## CSNK1A1 (Casein kinase I isoform alpha) in Homo sapiens (entries 1 to 232 of 696)

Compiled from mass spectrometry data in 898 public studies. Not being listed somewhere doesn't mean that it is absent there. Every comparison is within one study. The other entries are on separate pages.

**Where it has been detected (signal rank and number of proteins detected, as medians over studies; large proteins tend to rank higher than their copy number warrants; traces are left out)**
infected red blood cells (Plasmodium falciparum with Homo sapiens) [#210 of 1900 (1 study)]
skin organoid epidermis [#460 of 7100 (1 study)]
NCI-H660 cells [#700 of 9500 (1 study)]
organotypic epidermis [#600 of 6700 (1 study)]
MAST109 cells [#740 of 8700 (1 study)]
Mast97 cells [#750 of 8700 (1 study)]
hair shaft [#180 of 440 (3 studies, 81 to 230)]
nasal epithelium ALI culture [#590 of 4300 (1 study)]
nasal epithelium ALI culture (Homo sapiens with Severe acute respiratory syndrome coronavirus 2) [#600 of 4300 (1 study)]
epidermal keratinocytes [#540 of 3400 (2 studies, 430 to 650)]
MDA-MB-415 cells [#600 of 4000 (1 study)]
stratum corneum [#580 of 3500 (1 study)]
N/TERT-1 keratinocytes [#830 of 6900 (1 study)]
KCNR cells [#970 of 8700 (1 study)]
1321N1 cells [#1100 of 11000 (1 study)]
LS180 cells [#1100 of 11000 (1 study)]
diffuse intrinsic pontine glioma cells [#560 of 2600 (1 study)]
head and neck squamous cell carcinoma tumor [#1100 of 9200 (1 study)]
iPSC-derived neuronal cells [#1000 of 7600 (1 study)]
limbal epithelial stem cells [#780 of 4100 (1 study)]
GP2d cells [#980 of 6200 (1 study)]
SNU-423 cells [#1000 of 6600 (1 study)]
EGI-1 cells [#960 of 5800 (1 study)]
RERF-LC-KJ cells [#720 of 3300 (1 study)]
KM12 cells [#1000 of 6700 (1 study)]
Flp-In 293 cells [#1100 of 7700 (1 study)]
LPS141 cells [#1000 of 6600 (1 study)]
red blood cells [#360 of 740 (2 studies, 350 to 360)]
D283 Med cells [#1300 of 9600 (1 study)]
skin tumor [#1100 of 6500 (1 study)]
colon cancer cells [#1000 of 6100 (1 study)]
KM12SM cells [#1100 of 6700 (1 study)]
MCF7 and T47D cells [#1200 of 7400 (1 study)]
endothelial colony forming cells [#1200 of 8300 (1 study)]
NCI-H2030 cells [#1100 of 6200 (1 study)]
urothelial tumoroids [#870 of 3800 (1 study)]
HT-29 cells [#1200 of 7500 (5 studies, 550 to 2000)]
blood [#820 of 3400 (1 study)]
mesangial cells [#1200 of 6800 (1 study)]
OKF6/TERT1 cells [#930 of 4100 (1 study)]
cancer cell lines [#1200 of 6600 (1 study)]
A431 cells [#1300 of 8000 (2 studies, 1200 to 1500)]
A-498 cells [#1300 of 7400 (1 study)]
skin [#870 of 3400 (9 studies, middle half 490 to 1200)]
valve interstitial cells [#1300 of 7600 (1 study)]
KM12C cells [#1200 of 6800 (1 study)]
prostate cancer cells [#1400 of 8400 (2 studies, 1300 to 1400)]
HEK293 Flp-In cells [#1400 of 8400 (1 study)]
esophagus [#810 of 2800 (6 studies, 380 to 1300)]
intestinal organoid monolayers (Homo sapiens with microbial community) [#1200 of 6300 (1 study)]
OPM-2 cells [#1400 of 8100 (1 study)]
SNU-C5 cells (Homo sapiens with Escherichia coli) [#1500 of 9100 (1 study)]
iPSC-derived endothelial cells [#1300 of 6700 (1 study)]
HBEC3-KT cells [#1100 of 4600 (1 study)]
RKO cells [#1100 of 4400 (4 studies, 860 to 2300)]
trophectoderm-like cells [#1500 of 8600 (1 study)]
MFM223 and MDA-MB-231 cells [#1300 of 6900 (1 study)]
SiHa cells (Homo sapiens with Human papillomavirus type 16) [#1000 of 3900 (1 study)]
OECM-1 cells [#1300 of 6700 (1 study)]
OV231 cells [#1400 of 7200 (1 study)]
SCC-25 cells [#940 of 3300 (1 study)]
SNU-C5 cells [#1500 of 8000 (1 study)]
LP-1 cells [#1500 of 8100 (1 study)]
BLM cells [#1500 of 7700 (1 study)]
Calu-3 cells [#1400 of 7400 (2 studies, 1200 to 1700)]
kidney endothelial cells [#1500 of 8500 (1 study)]
Calu-3 cells (Homo sapiens with Severe acute respiratory syndrome coronavirus 2) [#1400 of 7400 (4 studies, 1100 to 1600)]
AGS cells [#1200 of 5300 (3 studies, 1000 to 1300)]
colorectal cancer organoids [#1300 of 6300 (2 studies, 980 to 1700)]
Merkel cell carcinoma xenograft tumor (Homo sapiens with Mus musculus) [#1700 of 11000 (1 study)]
MUTZ-3 cells [#1100 of 4200 (1 study)]
craniopharyngioma [#1000 of 3600 (1 study)]
lung endothelial cells [#1600 of 8500 (1 study)]
HCC1937 cells [#1100 of 4100 (1 study)]
H441 cells [#1500 of 7600 (3 studies, 490 to 1600)]
MCF7 cells [#1200 of 4700 (25 studies, middle half 910 to 1500)]
NCI-H1975 cells [#1500 of 7900 (1 study)]
brain endothelial cells [#1600 of 8500 (1 study)]
T24 cells [#1500 of 7700 (2 studies, 900 to 2100)]
ABC-1 cells [#990 of 3300 (1 study)]
OE19 cells [#980 of 3200 (1 study)]
blood outgrowth endothelial cells [#1600 of 8300 (1 study)]
iPSC-derived cardiac cells [#1400 of 6800 (1 study)]
MCF10A cells [#1300 of 5600 (9 studies, middle half 1000 to 1400)]
cultured cancer cells [#1600 of 8300 (1 study)]
SCC61 cells [#1000 of 3300 (1 study)]
H460 cells [#1400 of 6500 (1 study)]
oral squamous cell carcinoma [#1200 of 4600 (1 study)]
dermal microvascular endothelial cells [#1500 of 6700 (2 studies, 760 to 2200)]
BT-474 cells [#1400 of 5800 (4 studies, 1100 to 1700)]
HCT-15 cells [#1300 of 5400 (1 study)]
colon goblet cells [#1500 of 6800 (1 study)]
glioma stem cells [#1500 of 7000 (3 studies, 1300 to 1800)]
CuFi-5 cells [#1100 of 3700 (1 study)]
induced neurons [#1600 of 7600 (3 studies, 420 to 1700)]
OMM2.3 cells [#1000 of 3300 (1 study)]
sperm [#1300 of 5000 (5 studies, 790 to 2800)]
HAP1 cells [#1500 of 7100 (8 studies, middle half 1300 to 1800)]
DU145 cells [#1400 of 6200 (2 studies, 1100 to 1800)]
DKFZ-BT66 cells [#1400 of 5700 (1 study)]
cardiac endothelial cells [#1700 of 8400 (1 study)]
SU.86.86 cells [#1600 of 7900 (1 study)]
BT-20 cells [#1400 of 6000 (2 studies, 1200 to 1700)]
iPSC-derived dopaminergic neurons [#1700 of 8800 (1 study)]
SK-MEL-147 cells [#1700 of 8000 (1 study)]
CaOV3 cells [#1300 of 5000 (1 study)]
iPSC-derived cardiomyocytes [#1400 of 6000 (7 studies, 1300 to 2800)]
HaCaT cells (Homo sapiens with Human alphaherpesvirus 1) [#1400 of 5800 (1 study)]
IGROV1 cells [#1400 of 5200 (1 study)]
JHOC-5 cells [#1600 of 6900 (2 studies, 1500 to 1700)]
liver endothelial cells [#1700 of 8400 (1 study)]
jejunal enterocytes [#1500 of 6200 (1 study)]
SK-BR-3 cells [#1400 of 5600 (1 study)]
Caco-2 cells (Homo sapiens with Severe acute respiratory syndrome coronavirus 2) [#1400 of 5200 (3 studies, 1300 to 1400)]
aortic endothelial cells [#1800 of 8600 (1 study)]
Hep3B2.1-7 cells [#1600 of 6600 (1 study)]
epidermis [#620 of 1000 (3 studies, 400 to 640)]
PEO1 cells [#1500 of 6300 (1 study)]
hESC-derived organoids [#1600 of 7200 (1 study)]
MDA-MB-468 cells [#1500 of 6200 (4 studies, 1200 to 2000)]
OCI-AML3 cells [#1300 of 4300 (1 study)]
pancreatic stroma [#1400 of 5300 (1 study)]
urothelial tumor cells [#1200 of 3700 (1 study)]
293T cells [#1700 of 7600 (1 study)]
293T cells (Homo sapiens with Severe acute respiratory syndrome coronavirus 2) [#1700 of 7600 (1 study)]
HMC3 cells [#1800 of 8100 (2 studies, 1500 to 2000)]
colon organoids [#1400 of 4800 (2 studies, 1100 to 1600)]
jejunal enteroids [#1600 of 6700 (1 study)]
urothelial cells (Homo sapiens with BK polyomavirus) [#1700 of 7500 (1 study)]
GSC456 glioblastoma stem cells [#1600 of 7000 (1 study)]
RD cells (Homo sapiens with Enterovirus A71) [#1000 of 2600 (1 study)]
giant cell tumor of bone cells [#1700 of 7000 (1 study)]
pluripotent stem cells [#1500 of 5600 (1 study)]
NIH:OVCAR-3 cells [#1400 of 4900 (1 study)]
medulloblastoma tumor [#1800 of 8300 (1 study)]
HCT116 cells [#1500 of 5800 (23 studies, middle half 1300 to 2000)]
enteroids [#1600 of 6300 (1 study)]
HaCaT cells [#1300 of 4100 (4 studies, 750 to 1500)]
hTERT RPE-1 cells [#1800 of 7800 (2 studies, 1700 to 1900)]
T-REx-293 cells [#1700 of 7100 (2 studies, 1400 to 2000)]
OV81.2 cells [#1700 of 7200 (1 study)]
VL-17A cells [#1600 of 6100 (1 study)]
SEM cells [#1800 of 8100 (1 study)]
SK-MEL-28 cells [#1700 of 7000 (2 studies, 1600 to 1800)]
DLD-1 cells [#1400 of 4600 (7 studies, 1100 to 2200)]
U-87 MG cells [#1500 of 5400 (2 studies, 1400 to 1600)]
temporal artery [#1400 of 4200 (1 study)]
KURAMOCHI cells [#1500 of 5100 (1 study)]
T47D cells [#1400 of 4800 (7 studies, 780 to 2100)]
kidney tubular epithelial cells [#2000 of 9200 (1 study)]
WM239A cells [#1800 of 7200 (1 study)]
vertebra bone marrow [#1600 of 5400 (1 study)]
SK-MEL-2 cells [#1700 of 6600 (1 study)]
OVCAR-3 cells [#2000 of 8700 (2 studies, 1800 to 2200)]
1BR3-hTERT cells [#1800 of 7400 (1 study)]
HUVEC [#1700 of 6500 (5 studies, 1200 to 2800)]
A549 cells (Homo sapiens with Influenza A virus) [#1800 of 7100 (4 studies, 1500 to 2100)]
ES-2 cells [#1500 of 4800 (1 study)]
SW620 cells [#1700 of 6700 (4 studies, 1300 to 2400)]
prostate tumor xenograft [#830 of 1500 (1 study)]
pancreatic β-like cell spheroids [#1000 of 2400 (1 study)]
iPSC-derived astrocytes (Homo sapiens with JC polyomavirus) [#1900 of 7600 (1 study)]
endothelial cells [#1400 of 4300 (1 study)]
liver sinusoidal endothelial cells [#1800 of 6800 (1 study)]
A2780 cells [#1900 of 7300 (3 studies, 1400 to 2100)]
Huh7 cells (Homo sapiens with Severe acute respiratory syndrome coronavirus 2) [#1900 of 7600 (1 study)]
embryonic stem cells [#1800 of 7200 (3 studies, 1800 to 2100)]
induced pluripotent stem cells [#1900 of 7800 (12 studies, middle half 1400 to 2700)]
MV4-11 cells [#1800 of 7000 (4 studies, 1200 to 2300)]
SKOV3-IP1 cells [#1700 of 6300 (1 study)]
A375 cells [#1700 of 6100 (9 studies, middle half 1600 to 1900)]
PC-3 cells [#1600 of 5200 (7 studies, 1300 to 2600)]
patient-derived tumoroids [#1800 of 6600 (1 study)]
iPSC-derived cardiomyocyte differentiation culture [#1400 of 4400 (1 study)]
coronary artery endothelial cells [#1500 of 4800 (1 study)]
QBI-293 cells [#1800 of 7000 (1 study)]
JSQ-3 cells [#1300 of 3300 (1 study)]
bladder cancer cell lines [#1500 of 4900 (1 study)]
urothelial cells [#1900 of 7500 (1 study)]
cultured breast cell line [#1900 of 6900 (1 study)]
Huh7 cells (Homo sapiens with SARS coronavirus) [#1800 of 6500 (1 study)]
ChiPS4 cells [#1400 of 3900 (1 study)]
CD4+ T cells [#2000 of 7700 (2 studies, 1300 to 2600)]
transplanted colon organoids [#1500 of 4700 (1 study)]
osteosarcoma cells [#1900 of 7100 (1 study)]
saliva [#780 of 1200 (1 study)]
iPSC-derived neurons [#1900 of 6800 (4 studies, 1500 to 4000)]
myocardium [#1200 of 2800 (1 study)]
LS174T cells [#1600 of 4700 (2 studies, 1200 to 1900)]
Huh7 cells [#2000 of 7400 (9 studies, middle half 1900 to 2000)]
HEK293T cells [#1800 of 6300 (30 studies, middle half 1500 to 2300)]
melanoma [#2000 of 7300 (3 studies, 1300 to 2800)]
MDA-MB-231-LM2 cells [#1700 of 5600 (1 study)]
MOLT-4 cells [#1700 of 5600 (2 studies, 1300 to 2200)]
neuroblastoma cells [#1400 of 3800 (1 study)]
tumor pericytes [#1700 of 5600 (1 study)]
DKFZ-BT40 cells [#1700 of 5600 (1 study)]
H1299 cells [#2000 of 7300 (3 studies, 1200 to 3100)]
prostate cancer organoids [#2000 of 7100 (1 study)]
Flp-In T-REx 293 cells [#2200 of 8300 (1 study)]
SK-N-BE(2) cells [#1900 of 6800 (2 studies, 1800 to 2100)]
synovial membrane [#2000 of 7000 (1 study)]
HSC-6 cells [#1300 of 3200 (1 study)]
induced hepatocytes [#1800 of 5900 (1 study)]
A549-hACE2 cells [#1900 of 6700 (1 study)]
UM-UC-3 cells [#1500 of 4100 (2 studies, 1100 to 2000)]
Caco-2 cells [#1800 of 6000 (4 studies, 1100 to 2600)]
fibroblasts [#1800 of 5700 (6 studies, 1600 to 3000)]
cancer-associated fibroblasts [#2000 of 6700 (2 studies, 1900 to 2000)]
OVCAR-8 cells [#1500 of 4100 (2 studies)]
pericytes [#1900 of 6500 (1 study)]
SW480 cells [#2000 of 6700 (6 studies, 1100 to 2700)]
A549-hACE2 cells (Homo sapiens with Severe acute respiratory syndrome coronavirus 2) [#2000 of 6700 (1 study)]
glioblastoma stem cells [#1400 of 3400 (1 study)]
AC16 cells [#1900 of 6500 (2 studies, 1600 to 2200)]
HepG2 cells [#2000 of 7000 (14 studies, middle half 2000 to 2500)]
VCaP cells [#2000 of 7100 (1 study)]
articular chondrocytes [#2100 of 7200 (1 study)]
intestinal epithelial cell monolayers [#1800 of 5500 (1 study)]
Burkitt lymphoma tumor [#1700 of 4900 (1 study)]
EA.hy926 cells [#2200 of 7900 (2 studies, 2100 to 2200)]
metastatic pancreatic ductal adenocarcinoma tumor [#2000 of 7000 (1 study)]
PNT1A cells [#1800 of 5300 (1 study)]
fibroblasts (Homo sapiens with Human betaherpesvirus 5) [#2000 of 6900 (1 study)]
MO3.13 cells [#1400 of 3200 (1 study)]
HT-1080 cells [#2000 of 6600 (2 studies, 1800 to 2200)]
cerebral organoids [#2000 of 6500 (6 studies, 1800 to 2200)]
KM12L4a cells [#1800 of 5600 (1 study)]
A375R cells [#1900 of 5600 (1 study)]
K562 cells [#1900 of 6200 (17 studies, middle half 1400 to 2200)]
amniotic fluid cells [#1300 of 2700 (1 study)]
occipital artery [#1600 of 4200 (1 study)]